Title: Rattus norvegicus Bmp3 Bone morphogenetic protein 3

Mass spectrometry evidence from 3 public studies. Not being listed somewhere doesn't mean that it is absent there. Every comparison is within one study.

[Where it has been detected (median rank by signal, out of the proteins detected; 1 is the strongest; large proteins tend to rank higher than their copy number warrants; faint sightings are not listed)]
* bronchoalveolar lavage fluid [no. 740 of 1100 (1 study)]
* PC12 cells [no. 1100 of 1900 (1 study)]

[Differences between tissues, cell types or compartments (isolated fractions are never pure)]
* defect callus with scaffold vs contralateral bone, non-diabetic rats, 21 days, in femoral bone tissue of rats: 2.3-fold lower (n=4)
* defect callus with scaffold vs contralateral bone, diabetic rats, 21 days, in femoral bone tissue of rats: 1.9-fold lower (n=4)